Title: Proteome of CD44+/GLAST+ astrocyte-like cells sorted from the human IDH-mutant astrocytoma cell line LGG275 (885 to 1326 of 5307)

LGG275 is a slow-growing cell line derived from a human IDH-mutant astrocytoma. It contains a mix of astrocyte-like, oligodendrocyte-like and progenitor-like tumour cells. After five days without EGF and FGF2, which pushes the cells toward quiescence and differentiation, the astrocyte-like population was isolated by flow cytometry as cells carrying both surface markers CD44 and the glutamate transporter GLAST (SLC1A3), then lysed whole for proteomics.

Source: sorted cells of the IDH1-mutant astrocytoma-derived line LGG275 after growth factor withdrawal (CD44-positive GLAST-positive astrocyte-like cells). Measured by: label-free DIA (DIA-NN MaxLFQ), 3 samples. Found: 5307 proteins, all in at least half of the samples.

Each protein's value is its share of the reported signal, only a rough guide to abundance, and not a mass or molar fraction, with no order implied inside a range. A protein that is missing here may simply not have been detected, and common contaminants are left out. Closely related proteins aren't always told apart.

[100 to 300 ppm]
gene	name
AAMP	Angio-associated migratory cell protein
ABCD3	ATP-binding cassette sub-family D member 3
ACAA1	3-ketoacyl-CoA thiolase, peroxisomal
ACADM	Medium-chain specific acyl-CoA dehydrogenase, mitochondrial
ACADVL	Very long-chain specific acyl-CoA dehydrogenase, mitochondrial
ACOX1	Peroxisomal acyl-coenzyme A oxidase 1
ACP1	Low molecular weight phosphotyrosine protein phosphatase
ACP2	Lysosomal acid phosphatase
ACSF2	Medium-chain acyl-CoA ligase ACSF2, mitochondrial
ACTBL2	Beta-actin-like protein 2
ADAR	Double-stranded RNA-specific adenosine deaminase
ADCYAP1R1	Pituitary adenylate cyclase-activating polypeptide type I receptor
ADK	Adenosine kinase
AHDC1	Transcription factor Gibbin
AIMP1	Aminoacyl tRNA synthase complex-interacting multifunctional protein 1
AKR1C3	Aldo-keto reductase family 1 member C3
AKR7A2	Aflatoxin B1 aldehyde reductase member 2
ALDH4A1	Delta-1-pyrroline-5-carboxylate dehydrogenase, mitochondrial
ALDH7A1	Alpha-aminoadipic semialdehyde dehydrogenase
ANK2	Ankyrin-2
ANP32B	Acidic leucine-rich nuclear phosphoprotein 32 family member B
ANXA7	Annexin A7
APEH	Acylamino-acid-releasing enzyme
APOOL	MICOS complex subunit MIC27
ARF5	ADP-ribosylation factor 5
ARL3	ADP-ribosylation factor-like protein 3
ARL6IP1	ADP-ribosylation factor-like protein 6-interacting protein 1
ARPC5L	Actin-related protein 2/3 complex subunit 5-like protein
ASPH	Aspartyl/asparaginyl beta-hydroxylase
ATAD3A	ATPase family AAA domain-containing protein 3A
ATP1B3	Sodium/potassium-transporting ATPase subunit beta-3
ATP6V1A	V-type proton ATPase catalytic subunit A
ATPAF2	ATP synthase mitochondrial F1 complex assembly factor 2
ATXN10	Ataxin-10
B2M	Beta-2-microglobulin
BANF1	Barrier-to-autointegration factor
BLMH	Bleomycin hydrolase
BUB3	Mitotic checkpoint protein BUB3
BZW1	eIF5-mimic protein 2
C8orf82	UPF0598 protein C8orf82
CAPZA1	F-actin-capping protein subunit alpha-1
CARHSP1	Calcium-regulated heat-stable protein 1
CAT	Catalase
CBX5	Chromobox protein homolog 5
CDC37	Hsp90 co-chaperone Cdc37
CDKN1B	Cyclin-dependent kinase inhibitor 1B
CDS2	Phosphatidate cytidylyltransferase 2
CEND1	Cell cycle exit and neuronal differentiation protein 1
CHMP4B	Charged multivesicular body protein 4b
CHTOP	Chromatin target of PRMT1 protein
CKMT1A	Creatine kinase U-type, mitochondrial
CLIC4	Chloride intracellular channel protein 4
CLPTM1	Putative lipid scramblase CLPTM1
CMBL	Carboxymethylenebutenolidase homolog
CMPK1	UMP-CMP kinase
CNPY2	Protein canopy homolog 2
COPA	Coatomer subunit alpha
COPB2	Coatomer subunit beta'
COPS5	COP9 signalosome complex subunit 5
COPS6	COP9 signalosome complex subunit 6
COPS8	COP9 signalosome complex subunit 8
CORO2B	Coronin-2B
COX5B	Cytochrome c oxidase subunit 5B, mitochondrial
CPNE1	Copine-1
CPSF4	Cleavage and polyadenylation specificity factor subunit 4
CPT1A	Carnitine O-palmitoyltransferase 1, liver isoform
CPVL	Probable serine carboxypeptidase CPVL
CRIP2	Cysteine-rich protein 2
CRK	Adapter molecule crk
CSE1L	Exportin-2
CSNK2A1	Casein kinase II subunit alpha
CSNK2B	Casein kinase II subunit beta
CTBP1	C-terminal-binding protein 1
CTSA	Lysosomal protective protein
CTTN	Src substrate cortactin
CUL4B	Cullin-4B
CUL5	Cullin-5
CYB5R1	NADH-cytochrome b5 reductase 1
CZIB	CXXC motif containing zinc binding protein
DBNL	Drebrin-like protein
DCAKD	Dephospho-CoA kinase domain-containing protein
DCTN1	Dynactin subunit 1
DCXR	L-xylulose reductase
DDR1	Epithelial discoidin domain-containing receptor 1
DDX1	ATP-dependent RNA helicase DDX1
DHRS7	Dehydrogenase/reductase SDR family member 7
DNAJA1	DnaJ homolog subfamily A member 1
DNAJC8	DnaJ homolog subfamily C member 8
DNM2	Dynamin-2
DNM3	Dynamin-3
DPYSL4	Dihydropyrimidinase-related protein 4
DYNC1I2	Cytoplasmic dynein 1 intermediate chain 2
DYNLRB1	Dynein light chain roadblock-type 1
DYNLT1	Dynein light chain Tctex-type 1
EIF2AK2	Interferon-induced, double-stranded RNA-activated protein kinase
EIF2S1	Eukaryotic translation initiation factor 2 subunit 1
EIF2S3	Eukaryotic translation initiation factor 2 subunit 3
EIF3B	Eukaryotic translation initiation factor 3 subunit B
EIF3D	Eukaryotic translation initiation factor 3 subunit D
EIF3I	Eukaryotic translation initiation factor 3 subunit I
EIF3J	Eukaryotic translation initiation factor 3 subunit J
EIF4A3	Eukaryotic initiation factor 4A-III
EIF4G1	Eukaryotic translation initiation factor 4 gamma 1
ELOC	Elongin-C
EMC1	ER membrane protein complex subunit 1
EMD	Emerin
ENDOD1	Endonuclease domain-containing 1 protein
ENOPH1	Enolase-phosphatase E1
EPDR1	Mammalian ependymin-related protein 1
EPM2AIP1	EPM2A-interacting protein 1
ERGIC1	Endoplasmic reticulum-Golgi intermediate compartment protein 1
ERP44	Endoplasmic reticulum resident protein 44
FAF2	FAS-associated factor 2
FAHD1	Oxaloacetate tautomerase FAHD1, mitochondrial
FAHD2A	Oxaloacetate tautomerase FAHD2A, mitochondrial
FAM162A	Protein FAM162A
FARSA	Phenylalanine--tRNA ligase alpha subunit
FARSB	Phenylalanine--tRNA ligase beta subunit
FDPS	Farnesyl pyrophosphate synthase
FEN1	Flap endonuclease 1
FERMT2	Fermitin family homolog 2
FIP1L1	Pre-mRNA 3'-end-processing factor FIP1
FKBP10	Peptidyl-prolyl cis-trans isomerase FKBP10
FKBP4	Peptidyl-prolyl cis-trans isomerase FKBP4
FLNB	Filamin-B
FMNL2	Formin-like protein 2
FOLH1	Glutamate carboxypeptidase 2
FRMD5	FERM domain-containing protein 5
FUBP1	Far upstream element-binding protein 1
G3BP1	Ras GTPase-activating protein-binding protein 1
G6PC3	Glucose-6-phosphatase 3
GARS1	Glycine--tRNA ligase
GGH	Gamma-glutamyl hydrolase
GLDC	Glycine dehydrogenase (decarboxylating), mitochondrial
GLG1	Golgi apparatus protein 1
GLIPR2	Golgi-associated plant pathogenesis-related protein 1
GMFB	Glia maturation factor beta
GNPDA1	Glucosamine-6-phosphate deaminase 1
GORASP2	Golgi reassembly-stacking protein 2
GRB2	Growth factor receptor-bound protein 2
GSK3A	Glycogen synthase kinase-3 alpha
GSS	Glutathione synthetase
GSTZ1	Maleylacetoacetate isomerase
GTF3C5	General transcription factor 3C polypeptide 5
HCFC1	Host cell factor 1
HDAC2	Histone deacetylase 2
HDHD2	Haloacid dehalogenase-like hydrolase domain-containing protein 2
HDHD5	Haloacid dehalogenase-like hydrolase domain-containing 5
HEXA	Beta-hexosaminidase subunit alpha
HEXB	Beta-hexosaminidase subunit beta
HGS	Hepatocyte growth factor-regulated tyrosine kinase substrate
HIBCH	3-hydroxyisobutyryl-CoA hydrolase, mitochondrial
HIP1	Huntingtin-interacting protein 1
HMGB3	High mobility group protein B3
HMGCS1	Hydroxymethylglutaryl-CoA synthase, cytoplasmic
HNMT	Histamine N-methyltransferase
HSDL2	Hydroxysteroid dehydrogenase-like protein 2
HSPH1	Heat shock protein 105 kDa
IARS1	Isoleucine--tRNA ligase, cytoplasmic
IGF2R	Cation-independent mannose-6-phosphate receptor
IPO11	Importin-11
IPO5	Importin-5
IPO7	Importin-7
IQGAP1	Ras GTPase-activating-like protein IQGAP1
ITGAV	Integrin alpha-V
ITGB1	Integrin beta-1
ITPA	Inosine triphosphate pyrophosphatase
ITPR2	Inositol 1,4,5-trisphosphate-gated calcium channel ITPR2
KARS1	Lysine--tRNA ligase
KDELR2	ER lumen protein-retaining receptor 2
KGD4	Alpha-ketoglutarate dehydrogenase component 4
LAMTOR3	Ragulator complex protein LAMTOR3
LARP4B	La-related protein 4B
LARS1	Leucine--tRNA ligase, cytoplasmic
LDHA	L-lactate dehydrogenase A chain
LIMA1	LIM domain and actin-binding protein 1
LIPA	Lysosomal acid lipase/cholesteryl ester hydrolase
LNPK	Endoplasmic reticulum junction formation protein lunapark
LPCAT3	Lysophospholipid acyltransferase 5
LPP	Lipoma-preferred partner
LSM6	U6 snRNA-associated Sm-like protein LSm6
LSM7	U6 snRNA-associated Sm-like protein LSm7
LSM8	U6 snRNA-associated Sm-like protein LSm8
MACROD1	ADP-ribose glycohydrolase MACROD1
MACROH2A2	Core histone macro-H2A.2
MARS1	Methionine--tRNA ligase, cytoplasmic
MCCC2	Methylcrotonoyl-CoA carboxylase beta chain, mitochondrial
MESD	LRP chaperone MESD
MLEC	Malectin
MOGS	Mannosyl-oligosaccharide glucosidase
MORC3	MORC family CW-type zinc finger protein 3
MOV10	Helicase MOV-10
MRPL12	Large ribosomal subunit protein bL12m
MRPL47	Large ribosomal subunit protein uL29m
MSH6	DNA mismatch repair protein Msh6
MSI1	RNA-binding protein Musashi homolog 1
MTA1	Metastasis-associated protein MTA1
MTCH1	Mitochondrial carrier homolog 1
MTDH	Protein LYRIC
MTHFD1L	Monofunctional C1-tetrahydrofolate synthase, mitochondrial
MYG1	MYG1 exonuclease
MYL12B/MYL12A	Myosin regulatory light chain 12B
NACAD	NAC-alpha domain-containing protein 1
NAGK	N-acetyl-D-glucosamine kinase
NAMPT	Nicotinamide phosphoribosyltransferase
NAPA	Alpha-soluble NSF attachment protein
NASP	Nuclear autoantigenic sperm protein
NAXE	NAD(P)H-hydrate epimerase
NDRG3	Protein NDRG3
NDUFA6	NADH dehydrogenase [ubiquinone] 1 alpha subcomplex subunit 6
NDUFB5	NADH dehydrogenase [ubiquinone] 1 beta subcomplex subunit 5, mitochondrial
NDUFB6	NADH dehydrogenase [ubiquinone] 1 beta subcomplex subunit 6
NELFA	Negative elongation factor A
NFIX	Nuclear factor 1 X-type
NIPSNAP3A	Protein NipSnap homolog 3A
NIT2	Omega-amidase NIT2
NME4	Nucleoside diphosphate kinase, mitochondrial
NOP2	28S rRNA (cytosine(4447)-C(5))-methyltransferase
NOP56	Nucleolar protein 56
NOP58	Nucleolar protein 58
NOVA1	RNA-binding protein Nova-1
NQO1	NAD(P)H dehydrogenase [quinone] 1
NRAS	GTPase NRas
NRBP2	Nuclear receptor-binding protein 2
NSFL1C	NSFL1 cofactor p47
NUDC	Nuclear migration protein nudC
NUDT9	ADP-ribose pyrophosphatase, mitochondrial
NUP160	Nuclear pore complex protein Nup160
NUP93	Nuclear pore complex protein Nup93
OCIAD1	OCIA domain-containing protein 1
OGDH	2-oxoglutarate dehydrogenase complex component E1
OPA1	Dynamin-like GTPase OPA1, mitochondrial
OXCT1	Succinyl-CoA:3-ketoacid coenzyme A transferase 1, mitochondrial
PA2G4	Proliferation-associated protein 2G4
PABPN1	Polyadenylate-binding protein 2
PAM16	Mitochondrial import inner membrane translocase subunit TIM16
PCCA	Propionyl-CoA carboxylase alpha chain, mitochondrial
PCCB	Propionyl-CoA carboxylase beta chain, mitochondrial
PCDHGC3	Protocadherin gamma-C3
PCYOX1	Prenylcysteine oxidase 1
PDCD6IP	Programmed cell death 6-interacting protein
PDXK	Pyridoxal kinase
PEG10	Retrotransposon-derived protein PEG10
PGM1	Phosphoglucomutase-1
PGM3	Phosphoacetylglucosamine mutase
PGRMC1	Membrane-associated progesterone receptor component 1
PLIN3	Perilipin-3
POFUT1	GDP-fucose protein O-fucosyltransferase 1
POLD1	DNA polymerase delta catalytic subunit
PPA1	Inorganic pyrophosphatase
PPIL1	Peptidyl-prolyl cis-trans isomerase-like 1
PPP4R3A	Serine/threonine-protein phosphatase 4 regulatory subunit 3A
PPT1	Palmitoyl-protein thioesterase 1
PREX1	Phosphatidylinositol 3,4,5-trisphosphate-dependent Rac exchanger 1 protein
PRKRA	Interferon-inducible double-stranded RNA-dependent protein kinase activator A
PRMT5	Protein arginine N-methyltransferase 5
PRPF8	Pre-mRNA-processing-splicing factor 8
PRPS1	Ribose-phosphate pyrophosphokinase 1
PRXL2A	Peroxiredoxin-like 2A
PSMB5	Proteasome subunit beta type-5
PSMB7	Proteasome subunit beta type-7
PSMC3	26S proteasome regulatory subunit 6A
PSMC6	26S proteasome regulatory subunit 10B
PSMD1	26S proteasome non-ATPase regulatory subunit 1
PSMD10	26S proteasome non-ATPase regulatory subunit 10
PSMD12	26S proteasome non-ATPase regulatory subunit 12
PSMD13	26S proteasome non-ATPase regulatory subunit 13
PSMD14	26S proteasome non-ATPase regulatory subunit 14
PSMD2	26S proteasome non-ATPase regulatory subunit 2
PSMD3	26S proteasome non-ATPase regulatory subunit 3
PSMD4	26S proteasome non-ATPase regulatory subunit 4
PSMD7	26S proteasome non-ATPase regulatory subunit 7
PTMA	Prothymosin alpha
PUF60	Poly(U)-binding-splicing factor PUF60
PURA	Transcriptional activator protein Pur-alpha
PYGL	Glycogen phosphorylase, liver form
QARS1	Glutamine--tRNA ligase
RAB35	Ras-related protein Rab-35
RAB4A	Ras-related protein Rab-4A
RAB5B	Ras-related protein Rab-5B
RAB6B	Ras-related protein Rab-6B
RARS1	Arginine--tRNA ligase, cytoplasmic
RBM4	RNA-binding protein 4
RBM8A	RNA-binding protein 8A
RCC1	Regulator of chromosome condensation
RDH11	Retinol dehydrogenase 11
RMDN3	Regulator of microtubule dynamics protein 3
RNPS1	RNA-binding protein with serine-rich domain 1
RPA2	Replication protein A 32 kDa subunit
RPA3	Replication protein A 14 kDa subunit
RPL38	Large ribosomal subunit protein eL38
RPS29	Small ribosomal subunit protein uS14
RPTOR	Regulatory-associated protein of mTOR
RTN1	Reticulon-1
SACM1L	Phosphatidylinositol-3-phosphatase SAC1
SAE1	SUMO-activating enzyme subunit 1
SAMHD1	Deoxynucleoside triphosphate triphosphohydrolase SAMHD1
SAP18	Histone deacetylase complex subunit SAP18
SARS1	Serine--tRNA ligase, cytoplasmic
SART1	U4/U6.U5 tri-snRNP-associated protein 1
SCAMP1	Secretory carrier-associated membrane protein 1
SCRIB	Protein scribble homolog
SCYL2	SCY1-like protein 2
SEC16A	Protein transport protein Sec16A
SEC61B	Protein transport protein Sec61 subunit beta
SEPTIN8	Septin-8
SERBP1	SERPINE1 mRNA-binding protein 1
SF3A1	Splicing factor 3A subunit 1
SGSH	N-sulphoglucosamine sulphohydrolase
SGTA	Small glutamine-rich tetratricopeptide repeat-containing protein alpha
SKP1	S-phase kinase-associated protein 1
SLC16A1	Monocarboxylate transporter 1
SLIRP	SRA stem-loop-interacting RNA-binding protein, mitochondrial
SMC1A	Structural maintenance of chromosomes protein 1A
SMS	Spermine synthase
SNRNP70	U1 small nuclear ribonucleoprotein 70 kDa
SNRPA1	U2 small nuclear ribonucleoprotein A'
SNRPGP15/SNRPG	Putative small nuclear ribonucleoprotein G-like protein 15
SON	Protein SON
SPAG7	Sperm-associated antigen 7
SPARC	SPARC
SPCS2	Signal peptidase complex subunit 2
SPCS3	Signal peptidase complex subunit 3
SRM	Spermidine synthase
SRP68	Signal recognition particle subunit SRP68
SRR	Serine racemase
SRRM1	Serine/arginine repetitive matrix protein 1
SRSF10	Serine/arginine-rich splicing factor 10
STRAP	Serine-threonine kinase receptor-associated protein
STT3A	Dolichyl-diphosphooligosaccharide--protein glycosyltransferase subunit STT3A
STX12	Syntaxin-12
STX7	Syntaxin-7
SUMO1	Small ubiquitin-related modifier 1
TFAM	Transcription factor A, mitochondrial
THOC6	THO complex subunit 6
THRAP3	Thyroid hormone receptor-associated protein 3
THY1	Thy-1 membrane glycoprotein
TIMM44	Mitochondrial import inner membrane translocase subunit TIM44
TIMM50	Mitochondrial import inner membrane translocase subunit TIM50
TIPRL	TIP41-like protein
TLN1	Talin-1
TMA7	Translation machinery-associated protein 7
TMCO1	Calcium load-activated calcium channel
TMED4	Transmembrane emp24 domain-containing protein 4
TMEM109	Voltage-gated monoatomic cation channel TMEM109
TMEM14C	Transmembrane protein 14C
TMEM97	Sigma intracellular receptor 2
TNPO1	Transportin-1
TOMM20	Mitochondrial import receptor subunit TOM20 homolog
TOP2B	DNA topoisomerase 2-beta
TPM1	Tropomyosin alpha-1 chain
TPM3	Tropomyosin alpha-3 chain
TRA2A	Transformer-2 protein homolog alpha
TSFM	Elongation factor Ts, mitochondrial
TTYH1	Protein tweety homolog 1
TTYH3	Protein tweety homolog 3
TWF1	Twinfilin-1
TXNDC12	Thioredoxin domain-containing protein 12
TXNDC5	Thioredoxin domain-containing protein 5
TXNL1	Thioredoxin-like protein 1
TXNRD2	Thioredoxin reductase 2, mitochondrial
UBA2	SUMO-activating enzyme subunit 2
UBAP2L	Ubiquitin-associated protein 2-like
UBLCP1	Ubiquitin-like domain-containing CTD phosphatase 1
UBQLN1	Ubiquilin-1
UBXN1	UBX domain-containing protein 1
UGGT1	UDP-glucose:glycoprotein glucosyltransferase 1
VARS1	Valine--tRNA ligase
VPS16	Vacuolar protein sorting-associated protein 16 homolog
VPS29	Vacuolar protein sorting-associated protein 29
VPS51	Vacuolar protein sorting-associated protein 51 homolog
WDR46	WD repeat-containing protein 46
YARS1	Tyrosine--tRNA ligase, cytoplasmic
YME1L1	ATP-dependent zinc metalloprotease YME1L1
ZNF132	Zinc finger protein 132
ZNF207	BUB3-interacting and GLEBS motif-containing protein ZNF207

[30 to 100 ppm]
symbol	protein name
ABHD11	sn-1-specific diacylglycerol lipase ABHD11
ABI1	Abl interactor 1
ACTL6A	Actin-like protein 6A
AHSA1	Activator of 90 kDa heat shock protein ATPase homolog 1
ALDH18A1	Delta-1-pyrroline-5-carboxylate synthase
ALDOC	Fructose-bisphosphate aldolase C
ANP32E	Acidic leucine-rich nuclear phosphoprotein 32 family member E
AP1M1	AP-1 complex subunit mu-1
ARHGAP1	Rho GTPase-activating protein 1
ATAT1	Alpha-tubulin N-acetyltransferase 1
BCKDHA	2-oxoisovalerate dehydrogenase subunit alpha, mitochondrial
BMP7	Bone morphogenetic protein 7
CACYBP	Calcyclin-binding protein
CAMLG	Guided entry of tail-anchored proteins factor CAMLG
CAP2	Adenylyl cyclase-associated protein 2
CAPRIN1	Caprin-1
CLNS1A	Methylosome subunit pICln
COPB1	Coatomer subunit beta
COPG2	Coatomer subunit gamma-2
DDX52	Probable ATP-dependent RNA helicase DDX52
EIF1AX	Eukaryotic translation initiation factor 1A, X-chromosomal
EIF3G	Eukaryotic translation initiation factor 3 subunit G
ELMOD2	ELMO domain-containing protein 2
FXR1	RNA-binding protein FXR1
GGCT	Gamma-glutamylcyclotransferase
GLYR1	Cytokine-like nuclear factor N-PAC
GNAI3	Guanine nucleotide-binding protein G(i) subunit alpha-3
GNAS	Guanine nucleotide-binding protein G(s) subunit alpha isoforms XLas
HLA-A	HLA class I histocompatibility antigen, A alpha chain
HMGN5	High mobility group nucleosome-binding domain-containing protein 5
IDI1	Isopentenyl-diphosphate Delta-isomerase 1
IGF2BP3	Insulin-like growth factor 2 mRNA-binding protein 3
IMPDH2	Inosine-5'-monophosphate dehydrogenase 2
ITGA2	Integrin alpha-2
KIF21A	Kinesin-like protein KIF21A
KIN	DNA/RNA-binding protein KIN17
KYAT3	Kynurenine--oxoglutarate transaminase 3
LANCL1	Glutathione S-transferase LANCL1
LBR	Delta(14)-sterol reductase LBR
LZIC	Protein LZIC
MAP1A	Microtubule-associated protein 1A
MBOAT7	Membrane-bound acylglycerophosphatidylinositol O-acyltransferase MBOAT7
MIF	Macrophage migration inhibitory factor
MSRB2	Methionine-R-sulfoxide reductase B2, mitochondrial
NDUFB10	NADH dehydrogenase [ubiquinone] 1 beta subcomplex subunit 10
PC	Pyruvate carboxylase, mitochondrial
PIN1	Peptidyl-prolyl cis-trans isomerase NIMA-interacting 1
POLDIP3	Polymerase delta-interacting protein 3
PRPF40A	Pre-mRNA-processing factor 40 homolog A
PSME3	Proteasome activator complex subunit 3
PSPC1	Paraspeckle component 1
RAB31	Ras-related protein Rab-31
RAB9A	Ras-related protein Rab-9A
RHBDD2	Rhomboid domain-containing protein 2
SCAMP4	Secretory carrier-associated membrane protein 4
SF1	Splicing factor 1
STRBP	Spermatid perinuclear RNA-binding protein
TM9SF3	Transmembrane 9 superfamily member 3
TMEM106B	Transmembrane protein 106B
TOLLIP	Toll-interacting protein
TP53BP1	TP53-binding protein 1
TTN	Titin
TXN2	Thioredoxin, mitochondrial
VKORC1L1	Vitamin K epoxide reductase complex subunit 1-like protein 1
VPS35	Vacuolar protein sorting-associated protein 35
WARS1	Tryptophan--tRNA ligase, cytoplasmic